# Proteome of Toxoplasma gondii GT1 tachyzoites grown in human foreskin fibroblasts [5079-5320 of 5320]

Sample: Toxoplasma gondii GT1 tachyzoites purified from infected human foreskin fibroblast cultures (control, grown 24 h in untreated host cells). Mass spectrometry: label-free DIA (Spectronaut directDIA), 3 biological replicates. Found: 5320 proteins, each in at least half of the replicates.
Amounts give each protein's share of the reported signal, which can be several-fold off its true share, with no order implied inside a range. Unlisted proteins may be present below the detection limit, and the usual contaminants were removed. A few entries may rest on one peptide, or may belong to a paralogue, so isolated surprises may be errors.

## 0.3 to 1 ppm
Gene name,Protein id,Name
TGGT1_201860,transcript=TGGT1_201860-t26_1,hypothetical protein
TGGT1_202430,transcript=TGGT1_202430-t26_1,hypothetical protein
TGGT1_209550,transcript=TGGT1_209550-t26_1,hypothetical protein
TGGT1_209755A,transcript=TGGT1_209755A-t26_1,hypothetical protein
TGGT1_220132,transcript=TGGT1_220132-t26_1,hypothetical protein
TGGT1_221260,transcript=TGGT1_221260-t26_1,Class-II DAHP synthetase family protein
TGGT1_222180,transcript=TGGT1_222180-t26_1,hypothetical protein
TGGT1_223725,transcript=TGGT1_223725-t26_1,hypothetical protein
TGGT1_224540,transcript=TGGT1_224540-t26_1,hypothetical protein
TGGT1_224940,transcript=TGGT1_224940-t26_1,hypothetical protein
TGGT1_228320,transcript=TGGT1_228320-t26_1,hypothetical protein
TGGT1_236200,transcript=TGGT1_236200-t26_1,"DNA mismatch repair protein, C-terminal domain-containing protein"
TGGT1_237070,transcript=TGGT1_237070-t26_1,hypothetical protein
TGGT1_240210,transcript=TGGT1_240210-t26_1,putative phosphate transporter family protein
TGGT1_244360,transcript=TGGT1_244360-t26_1,hypothetical protein
TGGT1_244430,transcript=TGGT1_244430-t26_1,putative pseudouridylate synthase
TGGT1_246190,transcript=TGGT1_246190-t26_1,hypothetical protein
TGGT1_248190,transcript=TGGT1_248190-t26_1,hypothetical protein
TGGT1_249770,transcript=TGGT1_249770-t26_1,Nmda1 protein
TGGT1_251920,transcript=TGGT1_251920-t26_1,hypothetical protein
TGGT1_256830,transcript=TGGT1_256830-t26_1,SacI domain-containing protein
TGGT1_266880,transcript=TGGT1_266880-t26_1,putative dihydrouridine synthase
TGGT1_269750,transcript=TGGT1_269750-t26_1,CrcB family protein
TGGT1_270100,transcript=TGGT1_270100-t26_1,"oxidoreductase, aldo/keto reductase family protein"
TGGT1_270450,transcript=TGGT1_270450-t26_1,MCM2/3/5 family protein
TGGT1_273595,transcript=TGGT1_273595-t26_1,hypothetical protein
TGGT1_275640,transcript=TGGT1_275640-t26_1,hypothetical protein
TGGT1_278365,transcript=TGGT1_278365-t26_1,Toxoplasma gondii family A protein
TGGT1_285490,transcript=TGGT1_285490-t26_1,helix-hairpin-helix motif domain-containing protein
TGGT1_287200,transcript=TGGT1_287200-t26_1,hypothetical protein
TGGT1_293200,transcript=TGGT1_293200-t26_1,hypothetical protein
TGGT1_293420,transcript=TGGT1_293420-t26_1,"transporter, major facilitator family protein"
TGGT1_294310,transcript=TGGT1_294310-t26_1,hypothetical protein
TGGT1_306900,transcript=TGGT1_306900-t26_1,NOL1/NOP2/sun family protein
TGGT1_309720,transcript=TGGT1_309720-t26_1,hypothetical protein
TGGT1_311740,transcript=TGGT1_311740-t26_1,hypothetical protein
TGGT1_314220,transcript=TGGT1_314220-t26_1,hypothetical protein
TGGT1_320620,transcript=TGGT1_320620-t26_1,queuine tRNA ribosyl transferase

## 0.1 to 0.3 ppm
Gene,Protein id,Protein name
TGGT1_201670,transcript=TGGT1_201670-t26_1,DnaJ domain-containing protein
TGGT1_202180,transcript=TGGT1_202180-t26_1,hypothetical protein
TGGT1_202650,transcript=TGGT1_202650-t26_1,hypothetical protein
TGGT1_203020,transcript=TGGT1_203020-t26_1,ribosome biogenesis GTPase Der protein
TGGT1_203440,transcript=TGGT1_203440-t26_1,anaphase-promoting complex subunit APC10
TGGT1_205490,transcript=TGGT1_205490-t26_1,putative integral membrane protein
TGGT1_206600,transcript=TGGT1_206600-t26_1,"sigma-70, region 3 protein"
TGGT1_206700,transcript=TGGT1_206700-t26_1,hypothetical protein
TGGT1_209070,transcript=TGGT1_209070-t26_1,hypothetical protein
TGGT1_209180,transcript=TGGT1_209180-t26_1,PAN domain-containing protein
TGGT1_210420,transcript=TGGT1_210420-t26_1,hypothetical protein
TGGT1_212760,transcript=TGGT1_212760-t26_1,hypothetical protein
TGGT1_213370,transcript=TGGT1_213370-t26_1,formin FRM3
TGGT1_213690,transcript=TGGT1_213690-t26_1,ring box protein 1 family protein
TGGT1_214120,transcript=TGGT1_214120-t26_1,hypothetical protein
TGGT1_214280,transcript=TGGT1_214280-t26_1,phosphoadenosine phosphosulfate reductase family protein
TGGT1_215090,transcript=TGGT1_215090-t26_1,putative ATP binding protein
TGGT1_215500,transcript=TGGT1_215500-t26_1,TPR repeat-containing protein
TGGT1_216335,transcript=TGGT1_216335-t26_1,hypothetical protein
TGGT1_216490,transcript=TGGT1_216490-t26_1,hypothetical protein
TGGT1_216700,transcript=TGGT1_216700-t26_1,hypothetical protein
TGGT1_216990,transcript=TGGT1_216990-t26_1,LysM domain-containing protein
TGGT1_217360,transcript=TGGT1_217360-t26_1,hypothetical protein
TGGT1_218290,transcript=TGGT1_218290-t26_1,"WD domain, G-beta repeat-containing protein"
TGGT1_218362,transcript=TGGT1_218362-t26_1,zinc finger protein ZFP1
TGGT1_218550,transcript=TGGT1_218550-t26_1,PIK3R4 kinase-related protein
TGGT1_218870,transcript=TGGT1_218870-t26_1,TBC domain-containing protein
TGGT1_219450,transcript=TGGT1_219450-t26_1,"WD domain, G-beta repeat-containing protein"
TGGT1_221250,transcript=TGGT1_221250-t26_1,hypothetical protein
TGGT1_222030,transcript=TGGT1_222030-t26_1,hypothetical protein
TGGT1_223450B,transcript=TGGT1_223450B-t26_1,ubiquitin carboxyl-terminal hydrolase
TGGT1_223560,transcript=TGGT1_223560-t26_1,hypothetical protein
TGGT1_224540B,transcript=TGGT1_224540B-t26_1,hypothetical protein
TGGT1_224610,transcript=TGGT1_224610-t26_1,GYF domain-containing protein
TGGT1_224800,transcript=TGGT1_224800-t26_1,hypothetical protein
TGGT1_224928,transcript=TGGT1_224928-t26_1,histone lysine demethylase JMJD4
TGGT1_225108,transcript=TGGT1_225108-t26_1,SNF7 family protein
TGGT1_225270,transcript=TGGT1_225270-t26_1,hypothetical protein
TGGT1_225490,transcript=TGGT1_225490-t26_1,calcium-dependent protein kinase CDPK2
TGGT1_226010,transcript=TGGT1_226010-t26_1,pterin-4-alpha-carbinolamine dehydratase
TGGT1_226330,transcript=TGGT1_226330-t26_1,hypothetical protein
TGGT1_226610,transcript=TGGT1_226610-t26_1,hypothetical protein
TGGT1_226790,transcript=TGGT1_226790-t26_1,"ABC transporter, ATP-binding domain-containing protein"
TGGT1_227115,transcript=TGGT1_227115-t26_1,hypothetical protein
TGGT1_228350,transcript=TGGT1_228350-t26_1,elongation factor Tu GTP binding domain-containing protein
TGGT1_230870,transcript=TGGT1_230870-t26_1,hypothetical protein
TGGT1_231400A,transcript=TGGT1_231400A-t26_1,"tubulin/FtsZ family, GTPase domain-containing protein"
TGGT1_232960,transcript=TGGT1_232960-t26_1,"oxidoreductase, 2OG-Fe(II) oxygenase family protein"
TGGT1_233090,transcript=TGGT1_233090-t26_1,XPG N-terminal domain-containing protein
TGGT1_235680,transcript=TGGT1_235680-t26_1,peptidase M16 inactive domain-containing protein
TGGT1_235720,transcript=TGGT1_235720-t26_1,hypothetical protein
TGGT1_239270,transcript=TGGT1_239270-t26_1,hypothetical protein
TGGT1_240970,transcript=TGGT1_240970-t26_1,hypothetical protein
TGGT1_241610,transcript=TGGT1_241610-t26_1,hypothetical protein
TGGT1_241860,transcript=TGGT1_241860-t26_1,"N-acetylglucosaminyl-phosphatidylinositol biosynthetic protein PigA, family GT4 protein"
TGGT1_241870,transcript=TGGT1_241870-t26_1,"tRNA ligase class I (E and Q), catalytic domain-containing protein"
TGGT1_242870,transcript=TGGT1_242870-t26_1,"putative histone lysine methyltransferase, SET"
TGGT1_244140,transcript=TGGT1_244140-t26_1,hypothetical protein
TGGT1_244400,transcript=TGGT1_244400-t26_1,hypothetical protein
TGGT1_244540,transcript=TGGT1_244540-t26_1,mitochondrial carrier superfamily protein
TGGT1_245485,transcript=TGGT1_245485-t26_1,microneme protein MIC9
TGGT1_245590B,transcript=TGGT1_245590B-t26_1,rhomboid protease ROM6
TGGT1_250360,transcript=TGGT1_250360-t26_1,alpha/beta hydrolase fold domain-containing protein
TGGT1_251570B,transcript=TGGT1_251570B-t26_1,CAAX amino terminal protease family protein
TGGT1_251790,transcript=TGGT1_251790-t26_1,hypothetical protein
TGGT1_253160,transcript=TGGT1_253160-t26_1,hypothetical protein
TGGT1_253510,transcript=TGGT1_253510-t26_1,transporter/permease protein
TGGT1_254460,transcript=TGGT1_254460-t26_1,hypothetical protein
TGGT1_255215,transcript=TGGT1_255215-t26_1,hypothetical protein
TGGT1_255860,transcript=TGGT1_255860-t26_1,hypothetical protein
TGGT1_257290,transcript=TGGT1_257290-t26_1,"RNA 2'-phosphotransferase, Tpt1/KptA family protein"
TGGT1_257420,transcript=TGGT1_257420-t26_1,hypothetical protein
TGGT1_257790,transcript=TGGT1_257790-t26_1,histone deacetylase HDAC4
TGGT1_258020,transcript=TGGT1_258020-t26_1,hypothetical protein
TGGT1_258610,transcript=TGGT1_258610-t26_1,hypothetical protein
TGGT1_258760,transcript=TGGT1_258760-t26_1,hypothetical protein
TGGT1_259070,transcript=TGGT1_259070-t26_1,"acetyltransferase, GNAT family protein"
TGGT1_259600,transcript=TGGT1_259600-t26_1,hypothetical protein
TGGT1_260160,transcript=TGGT1_260160-t26_1,hypothetical protein
TGGT1_260430,transcript=TGGT1_260430-t26_1,hypothetical protein
TGGT1_260620,transcript=TGGT1_260620-t26_1,hypothetical protein
TGGT1_261200,transcript=TGGT1_261200-t26_1,TBC domain-containing protein
TGGT1_262510,transcript=TGGT1_262510-t26_1,putative GTP-binding protein engB
TGGT1_262650,transcript=TGGT1_262650-t26_1,"WD domain, G-beta repeat-containing protein"
TGGT1_262740,transcript=TGGT1_262740-t26_1,hypothetical protein
TGGT1_262933,transcript=TGGT1_262933-t26_1,hypothetical protein
TGGT1_265380,transcript=TGGT1_265380-t26_1,tetratricopeptide repeat (TPR)-/ U-box domain-containing protein
TGGT1_266840,transcript=TGGT1_266840-t26_1,hypothetical protein
TGGT1_266940,transcript=TGGT1_266940-t26_1,DHHC zinc finger domain-containing protein
TGGT1_267020,transcript=TGGT1_267020-t26_1,hypothetical protein
TGGT1_269930,transcript=TGGT1_269930-t26_1,calcium binding egf domain-containing protein
TGGT1_270570,transcript=TGGT1_270570-t26_1,hypothetical protein
TGGT1_271750,transcript=TGGT1_271750-t26_1,EF hand domain-containing protein
TGGT1_273410,transcript=TGGT1_273410-t26_1,tyrosine-tRNA ligase
TGGT1_273815,transcript=TGGT1_273815-t26_1,hypothetical protein
TGGT1_273970,transcript=TGGT1_273970-t26_1,CorA family Mg2+ transporter protein
TGGT1_274110,transcript=TGGT1_274110-t26_1,glycoprotease family protein
TGGT1_274170,transcript=TGGT1_274170-t26_1,protein kinase (incomplete catalytic triad)
TGGT1_275400,transcript=TGGT1_275400-t26_1,hypothetical protein
TGGT1_277070,transcript=TGGT1_277070-t26_1,SWI2/SNF2-containing protein
TGGT1_277490,transcript=TGGT1_277490-t26_1,hypothetical protein
TGGT1_277680,transcript=TGGT1_277680-t26_1,hypothetical protein
TGGT1_278450,transcript=TGGT1_278450-t26_1,hypothetical protein
TGGT1_283698,transcript=TGGT1_283698-t26_1,hypothetical protein
TGGT1_283890,transcript=TGGT1_283890-t26_1,histone lysine demethylase JMJD6b
TGGT1_285530,transcript=TGGT1_285530-t26_1,ribosomal protein RPL35
TGGT1_286520,transcript=TGGT1_286520-t26_1,hypothetical protein
TGGT1_286610,transcript=TGGT1_286610-t26_1,putative ribosomal protein RPS14
TGGT1_288880,transcript=TGGT1_288880-t26_1,hypothetical protein
TGGT1_291050,transcript=TGGT1_291050-t26_1,putative histone kinase SNF1
TGGT1_293410,transcript=TGGT1_293410-t26_1,hypothetical protein
TGGT1_295030,transcript=TGGT1_295030-t26_1,hypothetical protein
TGGT1_297270,transcript=TGGT1_297270-t26_1,hypothetical protein
TGGT1_297647,transcript=TGGT1_297647-t26_1,hypothetical protein
TGGT1_299172,transcript=TGGT1_299172-t26_1,hypothetical protein
TGGT1_299820,transcript=TGGT1_299820-t26_1,hypothetical protein
TGGT1_300320,transcript=TGGT1_300320-t26_1,dimethyladenosine transferase
TGGT1_300621A,transcript=TGGT1_300621A-t26_1,ribosomal protein L2
TGGT1_301310,transcript=TGGT1_301310-t26_1,hypothetical protein
TGGT1_301460,transcript=TGGT1_301460-t26_1,hypothetical protein
TGGT1_302000,transcript=TGGT1_302000-t26_1,putative chaperone clp
TGGT1_306230,transcript=TGGT1_306230-t26_1,hypothetical protein
TGGT1_306550,transcript=TGGT1_306550-t26_1,hypothetical protein
TGGT1_307580,transcript=TGGT1_307580-t26_1,CBS domain-containing protein
TGGT1_309150,transcript=TGGT1_309150-t26_1,hypothetical protein
TGGT1_310710,transcript=TGGT1_310710-t26_1,small ribosomal subunit Rsm22 protein
TGGT1_313360,transcript=TGGT1_313360-t26_1,hypothetical protein
TGGT1_313660,transcript=TGGT1_313660-t26_1,hypothetical protein
TGGT1_315600,transcript=TGGT1_315600-t26_1,MCM2/3/5 family protein
TGGT1_316090,transcript=TGGT1_316090-t26_1,RNAse P Rpr2/Rpp21 subunit domain-containing protein
TGGT1_316120,transcript=TGGT1_316120-t26_1,hypothetical protein
TGGT1_318340,transcript=TGGT1_318340-t26_1,hypothetical protein
TGGT1_319580,transcript=TGGT1_319580-t26_1,hypothetical protein
TGGT1_320150,transcript=TGGT1_320150-t26_1,elongation factor Tu GTP binding domain-containing protein
TGGT1_320250,transcript=TGGT1_320250-t26_1,SAG-related sequence SRS15A
TGGT1_320260,transcript=TGGT1_320260-t26_1,hypothetical protein
TGGT1_320720,transcript=TGGT1_320720-t26_1,hypothetical protein
TGGT1_321430,transcript=TGGT1_321430-t26_1,hypothetical protein
TGGT1_409260,transcript=TGGT1_409260-t26_1,hypothetical protein
TGGT1_409610,transcript=TGGT1_409610-t26_1,hypothetical protein

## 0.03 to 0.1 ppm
Gene name,Protein id,Description
TGGT1_207950,transcript=TGGT1_207950-t26_1,hypothetical protein
TGGT1_209920B,transcript=TGGT1_209920B-t26_1,PAN domain-containing protein
TGGT1_210682,transcript=TGGT1_210682-t26_1,hypothetical protein
TGGT1_211480,transcript=TGGT1_211480-t26_1,putative GTP-binding protein engA
TGGT1_214900,transcript=TGGT1_214900-t26_1,hypothetical protein
TGGT1_216760,transcript=TGGT1_216760-t26_1,RNA pseudouridine synthase superfamily protein
TGGT1_220470,transcript=TGGT1_220470-t26_1,hypothetical protein
TGGT1_220580,transcript=TGGT1_220580-t26_1,hypothetical protein
TGGT1_221270,transcript=TGGT1_221270-t26_1,"oxidoreductase, 2OG-Fe(II) oxygenase family protein"
TGGT1_222340,transcript=TGGT1_222340-t26_1,NOL1/NOP2/sun family protein
TGGT1_225340,transcript=TGGT1_225340-t26_1,hypothetical protein
TGGT1_225440,transcript=TGGT1_225440-t26_1,hypothetical protein
TGGT1_226450,transcript=TGGT1_226450-t26_1,hypothetical protein
TGGT1_226825,transcript=TGGT1_226825-t26_1,protein phosphatase inhibitor protein
TGGT1_227080,transcript=TGGT1_227080-t26_1,hypothetical protein
TGGT1_228990,transcript=TGGT1_228990-t26_1,zinc finger (CCCH type) motif-containing protein
TGGT1_230170,transcript=TGGT1_230170-t26_1,hypothetical protein
TGGT1_232560,transcript=TGGT1_232560-t26_1,hypothetical protein
TGGT1_233550B,transcript=TGGT1_233550B-t26_1,polyketide cyclase/dehydrase
TGGT1_236630,transcript=TGGT1_236630-t26_1,hypothetical protein
TGGT1_237160,transcript=TGGT1_237160-t26_1,hypothetical protein
TGGT1_239340,transcript=TGGT1_239340-t26_1,hypothetical protein
TGGT1_240410,transcript=TGGT1_240410-t26_1,protein kinase (incomplete catalytic triad)
TGGT1_244335,transcript=TGGT1_244335-t26_1,hypothetical protein
TGGT1_244450,transcript=TGGT1_244450-t26_1,protein phosphatase 2C domain-containing protein
TGGT1_247790,transcript=TGGT1_247790-t26_1,VRR-NUC domain-containing protein
TGGT1_248530,transcript=TGGT1_248530-t26_1,FATC domain-containing protein
TGGT1_248780,transcript=TGGT1_248780-t26_1,SRR1 protein
TGGT1_249020,transcript=TGGT1_249020-t26_1,kinesin motor domain-containing protein
TGGT1_252230,transcript=TGGT1_252230-t26_1,hypothetical protein
TGGT1_260300,transcript=TGGT1_260300-t26_1,"metal cation transporter, ZIP family protein"
TGGT1_260570,transcript=TGGT1_260570-t26_1,hypothetical protein
TGGT1_262900,transcript=TGGT1_262900-t26_1,hypothetical protein
TGGT1_264700,transcript=TGGT1_264700-t26_1,hypothetical protein
TGGT1_265230,transcript=TGGT1_265230-t26_1,electron transfer flavoprotein-ubiquinone oxidoreductase
TGGT1_266670,transcript=TGGT1_266670-t26_1,hypothetical protein
TGGT1_271770,transcript=TGGT1_271770-t26_1,hypothetical protein
TGGT1_271950,transcript=TGGT1_271950-t26_1,hypothetical protein
TGGT1_273995,transcript=TGGT1_273995-t26_1,hypothetical protein
TGGT1_275660,transcript=TGGT1_275660-t26_1,hypothetical protein
TGGT1_277540,transcript=TGGT1_277540-t26_1,hypothetical protein
TGGT1_277770,transcript=TGGT1_277770-t26_1,hypothetical protein
TGGT1_277820,transcript=TGGT1_277820-t26_1,hypothetical protein
TGGT1_285990,transcript=TGGT1_285990-t26_1,Filamin/ABP280 repeat-containing protein
TGGT1_286430,transcript=TGGT1_286430-t26_1,hypothetical protein
TGGT1_288560,transcript=TGGT1_288560-t26_1,hypothetical protein
TGGT1_289640,transcript=TGGT1_289640-t26_1,hypothetical protein
TGGT1_293260,transcript=TGGT1_293260-t26_1,ATPase/histidine kinase/DNA gyrase B/HSP90 domain-containing protein
TGGT1_295770,transcript=TGGT1_295770-t26_1,hypothetical protein
TGGT1_297640,transcript=TGGT1_297640-t26_1,acyltransferase domain-containing protein
TGGT1_297910,transcript=TGGT1_297910-t26_1,hypothetical protein
TGGT1_311510,transcript=TGGT1_311510-t26_1,eIF2 kinase IF2K-B
TGGT1_312350,transcript=TGGT1_312350-t26_1,putative IMPACT
TGGT1_314450,transcript=TGGT1_314450-t26_1,hypothetical protein
TGGT1_315420,transcript=TGGT1_315420-t26_1,hypothetical protein
TGGT1_315660,transcript=TGGT1_315660-t26_1,hypothetical protein
TGGT1_315820,transcript=TGGT1_315820-t26_1,hypothetical protein

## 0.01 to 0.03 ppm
Symbol,Protein id,Protein name
TGGT1_216430,transcript=TGGT1_216430-t26_1,TBC domain-containing protein
TGGT1_248820,transcript=TGGT1_248820-t26_1,hypothetical protein
TGGT1_249600,transcript=TGGT1_249600-t26_1,hypothetical protein
TGGT1_257540,transcript=TGGT1_257540-t26_1,hypothetical protein
TGGT1_259250,transcript=TGGT1_259250-t26_1,"ATP-dependent DNA helicase, RecQ family protein"
TGGT1_309100,transcript=TGGT1_309100-t26_1,hypothetical protein
TGGT1_363980,transcript=TGGT1_363980-t26_1,hypothetical protein